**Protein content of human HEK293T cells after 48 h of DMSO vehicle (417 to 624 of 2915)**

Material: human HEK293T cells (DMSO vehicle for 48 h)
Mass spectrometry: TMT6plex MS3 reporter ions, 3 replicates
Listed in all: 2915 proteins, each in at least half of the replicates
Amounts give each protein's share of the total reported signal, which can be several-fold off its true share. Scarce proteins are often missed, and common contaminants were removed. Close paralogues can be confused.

PRPS1 Ribose-phosphate pyrophosphokinase 1 [P60891] [640 ppm]
PRMT1 Protein arginine N-methyltransferase 1 [Q99873] [640 ppm]
RPL12 Large ribosomal subunit protein uL11 [P30050] [640 ppm]
EIF3E Eukaryotic translation initiation factor 3 subunit E [P60228] [640 ppm]
NUP98 Nuclear pore complex protein Nup98-Nup96 [P52948] [640 ppm]
HSD17B10 Hydroxysteroid dehydrogenase 10 isoform 1 [A0A0S2Z410] [640 ppm]
HEL-S-2a Epididymis secretory sperm binding protein Li 2a [V9HW12] [640 ppm]
CACYBP Calcyclin binding protein, isoform CRA_a [A0A024R904] [630 ppm]
B2RDE1 cDNA, FLJ96568, highly similar to Homo sapiens tropomyosin 3 (TPM3), mRNA [630 ppm]
HDAC2 Histone deacetylase 2 [Q92769] [630 ppm]
A8K7N0 cDNA FLJ75556, highly similar to Homo sapiens ribosomal protein L14, mRNA [630 ppm]
RCN1 Reticulocalbin-1 [Q15293] [620 ppm]
AHNAK Neuroblast differentiation-associated protein AHNAK [Q09666] [620 ppm]
IPO7 Importin-7 [O95373] [620 ppm]
DARS2 Aspartyl-tRNA synthetase 2 (Mitochondrial), isoform CRA_b [A0A024R8Z9] [620 ppm]
H2AZ1 Histone H2A.Z [P0C0S5] [620 ppm]
PUF60 Poly(U)-binding-splicing factor PUF60 [Q9UHX1] [620 ppm]
A8K492 cDNA FLJ76789, highly similar to Homo sapiens methionine-tRNA synthetase (MARS), mRNA [620 ppm]
MARCKS Myristoylated alanine-rich C-kinase substrate [P29966] [620 ppm]
RPS27A Ubiquitin-ribosomal protein eS31 fusion protein [P62979] [620 ppm]
DCTN2 Dynactin subunit 2 [Q13561] [620 ppm]
DDX27 Probable ATP-dependent RNA helicase DDX27 [Q96GQ7] [620 ppm]
SLC3A2 Amino acid transporter heavy chain SLC3A2 [P08195] [610 ppm]
PDHB Pyruvate dehydrogenase E1 component subunit beta, mitochondrial [P11177] [610 ppm]
HEL-S-130P Cathepsin D (Lysosomal aspartyl peptidase), isoform CRA_a [V9HWI3] [610 ppm]
CALM2 Calmodulin-2 [E7EMB3] [610 ppm]
DDX6 Probable ATP-dependent RNA helicase DDX6 [P26196] [610 ppm]
H1-2 Histone H1.2 [P16403] [610 ppm]
TARDBP TAR DNA-binding protein 43 [Q13148] [610 ppm]
PITRM1 Presequence protease, mitochondrial [Q5JRX3] [610 ppm]
VRK1 Serine/threonine-protein kinase VRK1 [Q99986] [610 ppm]
MACROH2A2 Core histone macro-H2A.2 [Q9P0M6] [600 ppm]
HEL-S-22 Epididymis secretory protein Li 22 [V9HWE9] [600 ppm]
B3KNC3 cDNA FLJ14222 fis, clone NT2RP3003992, highly similar to Nucleolar complex protein 2 homolog [600 ppm]
PSMC3 26S proteasome regulatory subunit 6A [P17980] [600 ppm]
B3KTJ9 cDNA FLJ38393 fis, clone FEBRA2007212 [600 ppm]
CSTF3 Cleavage stimulation factor subunit 3 [Q12996] [600 ppm]
IARS2 Isoleucine--tRNA ligase, mitochondrial [Q9NSE4] [600 ppm]
RPL11 Large ribosomal subunit protein uL5 [P62913] [600 ppm]
UCHL1 Ubiquitin carboxyl-terminal hydrolase isozyme L1 [P09936] [600 ppm]
RBM39 RNA-binding protein 39 [Q14498] [600 ppm]
DHX30 ATP-dependent RNA helicase DHX30 [Q7L2E3] [600 ppm]
ASNS Asparagine synthetase [glutamine-hydrolyzing] [P08243] [600 ppm]
NPEPPS Puromycin-sensitive aminopeptidase [P55786] [600 ppm]
RANBP1 Ran-specific GTPase-activating protein [F6WQW2] [600 ppm]
SRRT Serrate RNA effector molecule homolog [Q9BXP5] [590 ppm]
DBN1 Drebrin [Q16643] [590 ppm]
RPSA 40S ribosomal protein SA [A0A0C4DG17] [590 ppm]
B2R6D0 cDNA, FLJ92896, highly similar to Homo sapiens proteasome (prosome, macropain) 26S subunit, non-ATPase, 1 (PSMD1), mRNA [590 ppm]
EIF5B Eukaryotic translation initiation factor 5B [A0A087WUT6] [590 ppm]
STRAP Serine-threonine kinase receptor-associated protein [Q9Y3F4] [590 ppm]
VPS35 Vacuolar protein sorting-associated protein 35 [Q96QK1] [590 ppm]
SDHA Succinate dehydrogenase [ubiquinone] flavoprotein subunit, mitochondrial [A0A024QZ30] [580 ppm]
TNPO1 Transportin-1 [Q92973] [580 ppm]
RPL29 60S ribosomal protein L29 [Q6IPI1] [580 ppm]
UTP20 Small subunit processome component 20 homolog [O75691] [580 ppm]
CTPS1 CTP synthase 1 [P17812] [580 ppm]
A8K6D2 cDNA FLJ76620, highly similar to Homo sapiens C2f protein (C2F), mRNA [580 ppm]
PSMC6 26S protease regulatory subunit 10B [A0A087X2I1] [580 ppm]
FUS FUS protein [Q6IBQ5] [570 ppm]
NNT Nicotinamide nucleotide transhydrogenase, isoform CRA_a [A0A024R0C3] [570 ppm]
ERH Enhancer of rudimentary homolog [A0A024R6D4] [570 ppm]
AP2A2 AP-2 complex subunit alpha-2 [O94973] [570 ppm]
NUP155 Nuclear pore complex protein Nup155 [O75694] [570 ppm]
KRR1 KRR1 small subunit processome component homolog [Q13601] [570 ppm]
TAGLN2 Transgelin-2 [P37802] [570 ppm]
RPL24 Large ribosomal subunit protein eL24 [P83731] [570 ppm]
RPL27 60S ribosomal protein L27 [A0A024R1V4] [570 ppm]
ANP32A Acidic leucine-rich nuclear phosphoprotein 32 family member A [P39687] [570 ppm]
CALU Calumenin [O43852] [570 ppm]
UBE2L3 Ubiquitin-conjugating enzyme E2 L3 [P68036] [560 ppm]
PGD 6-phosphogluconate dehydrogenase, decarboxylating [P52209] [560 ppm]
CYB5R3 NADH-cytochrome b5 reductase 3 [P00387] [560 ppm]
BANF1 Barrier to autointegration factor 1, isoform CRA_a [A0A024R5H0] [560 ppm]
RPL30 Large ribosomal subunit protein eL30 [P62888] [560 ppm]
CAD Multifunctional protein CAD [P27708] [560 ppm]
DDX54 ATP-dependent RNA helicase DDX54 [Q8TDD1] [560 ppm]
IRS4 Insulin receptor substrate 4 [O14654] [550 ppm]
TXN Thioredoxin [H9ZYJ2] [550 ppm]
MDH1 Malate dehydrogenase, cytoplasmic [P40925] [550 ppm]
NUP50 Nuclear pore complex protein Nup50 [Q9UKX7] [550 ppm]
G3BP1 Ras GTPase-activating protein-binding protein 1 [Q13283] [550 ppm]
UTP14A U3 small nucleolar RNA-associated protein 14 homolog A [Q9BVJ6] [550 ppm]
RRP1B Ribosomal RNA processing protein 1 homolog B [Q14684] [550 ppm]
HPRT1 Hypoxanthine-guanine phosphoribosyltransferase [P00492] [550 ppm]
RBM25 RNA-binding protein 25 [P49756] [540 ppm]
RPL18 60S ribosomal protein L18 [J3QQ67] [540 ppm]
B3KY12 cDNA FLJ46581 fis, clone THYMU3043200, highly similar to Splicing factor 3A subunit 3 [540 ppm]
FEN1 Flap endonuclease 1 [Q6FHX6] [540 ppm]
DNAJA1 DnaJ homolog subfamily A member 1 [P31689] [540 ppm]
MAT2A S-adenosylmethionine synthase isoform type-2 [P31153] [540 ppm]
A8K7D9 Importin subunit alpha [540 ppm]
FMC1 Protein FMC1 homolog [Q96HJ9] [540 ppm]
DNTTIP2 Deoxynucleotidyltransferase terminal-interacting protein 2 [Q5QJE6] [540 ppm]
SF1 Splicing factor 1 [Q15637] [540 ppm]
SLC25A1 Plasma membrane citrate carrier [D9HTE9] [540 ppm]
PUM3 Pumilio homolog 3 [Q15397] [540 ppm]
COX5A Cytochrome c oxidase subunit 5A, mitochondrial [P20674] [530 ppm]
EBNA1BP2 EBNA1 binding protein 2, isoform CRA_d [H7C2Q8] [530 ppm]
A8K9A1 WD repeat-containing protein 46 [530 ppm]
EIF3S3 Eukaryotic translation initiation factor 3 subunit H [B3KS98] [530 ppm]
MTA2 Metastasis-associated protein MTA2 [O94776] [530 ppm]
AGK Acylglycerol kinase, mitochondrial [Q53H12] [530 ppm]
NOC4L Nucleolar complex protein 4 homolog [Q9BVI4] [530 ppm]
B4DLN1 cDNA FLJ60124, highly similar to Mitochondrial dicarboxylate carrier [530 ppm]
DCAF13 DDB1- and CUL4-associated factor 13 [A0A087WT20] [520 ppm]
BSG Basigin [P35613] [520 ppm]
B2R802 cDNA, FLJ93681, highly similar to Homo sapiens small nuclear ribonucleoprotein polypeptide A (SNRPA), mRNA [520 ppm]
CCAR1 Cell division cycle and apoptosis regulator protein 1 [Q8IX12] [520 ppm]
CHCHD3 MICOS complex subunit [C9JRZ6] [520 ppm]
APRT Adenine phosphoribosyltransferase [P07741] [520 ppm]
ABCD3 ATP-binding cassette sub-family D member 3 [P28288] [520 ppm]
NUCKS1 Nuclear ubiquitous casein and cyclin-dependent kinase substrate 1 [Q9H1E3] [520 ppm]
CLIC1 Chloride intracellular channel protein 1 [O00299] [520 ppm]
ATP5PO ATP synthase peripheral stalk subunit OSCP, mitochondrial [P48047] [520 ppm]
SUCLG1 Succinate--CoA ligase [ADP/GDP-forming] subunit alpha, mitochondrial [P53597] [510 ppm]
HEL-S-276 Proteasome subunit alpha type [A0A0K0K1K4] [510 ppm]
STOML2 Stomatin-like protein 2, mitochondrial [Q9UJZ1] [510 ppm]
COPA Coatomer subunit alpha [P53621] [510 ppm]
SEPT7 Septin-7 [E7EPK1] [510 ppm]
B4DRM3 cDNA FLJ54492, highly similar to Eukaryotic translation initiation factor 4B [510 ppm]
LONP1 Lon protease homolog, mitochondrial [E5KMI6] [510 ppm]
CHERP Calcium homeostasis endoplasmic reticulum protein [J3QK89] [510 ppm]
KIF5B Kinesin-like protein [D3DRX6] [510 ppm]
RPL27A Large ribosomal subunit protein uL15 [P46776] [510 ppm]
NDUFS1 NADH-ubiquinone oxidoreductase 75 kDa subunit, mitochondrial [P28331] [500 ppm]
CSDE1 Cold shock domain-containing protein E1 [O75534] [500 ppm]
DKC1 H/ACA ribonucleoprotein complex subunit DKC1 [O60832] [500 ppm]
ALDH2 Aldehyde dehydrogenase, mitochondrial [P05091] [500 ppm]
PRDX5 Peroxiredoxin-5, mitochondrial [P30044] [500 ppm]
HP1BP3 Heterochromatin protein 1-binding protein 3 [Q5SSJ5] [500 ppm]
SF3A2 SF3A2 protein [Q05DF2] [500 ppm]
A8K905 cDNA FLJ77615, highly similar to Homo sapiens nucleolar complex associated 3 homolog (S. cerevisiae) (NOC3L), mRNA [500 ppm]
HNRPF Heterogeneous nuclear ribonucleoprotein F, isoform CRA_a [A0A024R7T3] [500 ppm]
NIFK MKI67 FHA domain-interacting nucleolar phosphoprotein [Q9BYG3] [490 ppm]
SAFB2 Scaffold attachment factor B2 [Q14151] [490 ppm]
SMARCC1 SWI/SNF related, matrix associated, actin dependent regulator of chromatin, subfamily c, member 1 [Q58EY4] [490 ppm]
NUP133 Nuclear pore complex protein Nup133 [Q8WUM0] [490 ppm]
LUC7L3 Cisplatin resistance-associated overexpressed protein, isoform CRA_b [J3KPP4] [490 ppm]
CTTN Src substrate cortactin [Q14247] [490 ppm]
A0A140VKA6 Testis secretory sperm-binding protein Li 233m [490 ppm]
EIF3B Eukaryotic translation initiation factor 3 subunit B [P55884] [490 ppm]
RPL15 Ribosomal protein L15 [A0A024R2Q4] [480 ppm]
DDX19A ATP-dependent RNA helicase DDX19A [Q9NUU7] [480 ppm]
OLA1 Obg-like ATPase 1 [J3KQ32] [480 ppm]
PRKAR2A Protein kinase cAMP-dependent regulatory type II alpha isoform 2 [A0A024R2W3] [480 ppm]
ERP44 Endoplasmic reticulum resident protein 44 [Q9BS26] [480 ppm]
ELAVL1 ELAV-like protein 1 [Q15717] [480 ppm]
DDX56 Probable ATP-dependent RNA helicase DDX56 [Q9NY93] [480 ppm]
PSMA1 Proteasome subunit alpha type-1 [P25786] [480 ppm]
EEF1D Elongation factor 1-delta [E9PRY8] [480 ppm]
PCBP1 Epididymis secretory protein Li 85 [Q53SS8] [480 ppm]
STT3A Dolichyl-diphosphooligosaccharide--protein glycosyltransferase subunit STT3A [P46977] [480 ppm]
B3KQ21 cDNA FLJ32640 fis, clone SYNOV2001033, highly similar to U3 small nucleolar RNA-associated protein 6 homolog [480 ppm]
RRP1 RRP1 protein [Q6PJJ2] [470 ppm]
U2SURP U2 snRNP-associated SURP motif-containing protein [O15042] [470 ppm]
SMC4 Structural maintenance of chromosomes protein 4 [Q9NTJ3] [470 ppm]
BZW1 eIF5-mimic protein 2 [Q7L1Q6] [470 ppm]
GNL2 Nucleolar GTP-binding protein 2 [Q13823] [470 ppm]
DSG2 Desmoglein-2 [Q14126] [470 ppm]
DDX46 Probable ATP-dependent RNA helicase DDX46 [A0A0C4DG89] [470 ppm]
IDH3A Isocitrate dehydrogenase [NAD] subunit alpha, mitochondrial [P50213] [470 ppm]
ACTN1 Alpha-actinin-1 [P12814] [470 ppm]
PCMT1 Protein-L-isoaspartate O-methyltransferase [H7BY58] [470 ppm]
CNP 2',3'-cyclic-nucleotide 3'-phosphodiesterase [P09543] [470 ppm]
CPNE3 Copine III, isoform CRA_a [A0A024R994] [460 ppm]
BRIX1 Ribosome biogenesis protein BRX1 homolog [Q8TDN6] [460 ppm]
RPL13 Large ribosomal subunit protein eL13 [P26373] [460 ppm]
NUDT21 Nudix (Nucleoside diphosphate linked moiety X)-type motif 21, isoform CRA_a [A0A024R6W2] [460 ppm]
RPL26 Large ribosomal subunit protein uL24 [P61254] [460 ppm]
CTNND1 Catenin delta-1 [O60716] [460 ppm]
TBL3 Transducin beta-like protein 3 [Q12788] [460 ppm]
MAPK1 Mitogen-activated protein kinase [Q1HBJ4] [460 ppm]
HEL103 Signal recognition particle subunit SRP72 [V9HWK0] [460 ppm]
SAP18 Histone deacetylase complex subunit SAP18 [O00422] [460 ppm]
EIF2S2 Eukaryotic translation initiation factor 2 subunit 2 [P20042] [460 ppm]
RPS20 Small ribosomal subunit protein uS10 [P60866] [460 ppm]
RPL28 Large ribosomal subunit protein eL28 [P46779] [460 ppm]
PSMD6 26S proteasome non-ATPase regulatory subunit 6 [Q15008] [460 ppm]
B2R665 cDNA, FLJ92810, highly similar to Homo sapiens protein phosphatase 1G (formerly 2C), magnesium-dependent, gamma isoform (PPM1G), mRNA [450 ppm]
ERLIN2 Erlin-2 [O94905] [450 ppm]
PPIL1 Peptidyl-prolyl cis-trans isomerase-like 1 [Q9Y3C6] [450 ppm]
ALYREF THO complex subunit 4 [E9PB61] [450 ppm]
CAPRIN1 Caprin-1 [Q14444] [450 ppm]
IGF2R Cation-independent mannose-6-phosphate receptor [P11717] [450 ppm]
ZNF638 Zinc finger protein 638 [Q14966] [450 ppm]
CSNK2A1 CSNK2A1 protein [Q5U5J2] [450 ppm]
ATP1B3 Sodium/potassium-transporting ATPase subunit beta-3 [P54709] [450 ppm]
EWSR1 RNA-binding protein EWS [Q01844] [450 ppm]
RPS12 Small ribosomal subunit protein eS12 [P25398] [450 ppm]
UBA2 SUMO-activating enzyme subunit 2 [Q9UBT2] [450 ppm]
TXNDC5 Thioredoxin domain-containing protein 5 [Q8NBS9] [450 ppm]
RPL9 Large ribosomal subunit protein uL6 [Q53Z07] [450 ppm]
GNB1 Guanine nucleotide binding protein (G protein), beta polypeptide 1, isoform CRA_a [A0A024R056] [450 ppm]
U2AF1 U2 small nuclear RNA auxillary factor 1 isoform a [B5BU08] [450 ppm]
ABCF2 ATP-binding cassette sub-family F member 2 [Q9UG63] [450 ppm]
PDCD5 Programmed cell death protein 5 [O14737] [440 ppm]
DIS3 Exosome complex exonuclease RRP44 [Q9Y2L1] [440 ppm]
MAPRE1 Microtubule-associated protein RP/EB family member 1 [Q15691] [440 ppm]
H3BN98 40S ribosomal protein S15a [440 ppm]
HEL-S-74 Lactoylglutathione lyase [V9HW62] [440 ppm]
UBAP2L Ubiquitin-associated protein 2-like [Q14157] [440 ppm]
BTF3 Transcription factor BTF3 [P20290] [440 ppm]
EIF3G Eukaryotic translation initiation factor 3 subunit G [O75821] [440 ppm]
TUBA1B Tubulin alpha-1B chain [P68363] [440 ppm]
SNRPA1 U2 small nuclear ribonucleoprotein A' [P09661] [440 ppm]
SRSF7 Serine/arginine-rich splicing factor 7 [Q16629] [440 ppm]
WDR36 WD repeat-containing protein 36 [Q8NI36] [440 ppm]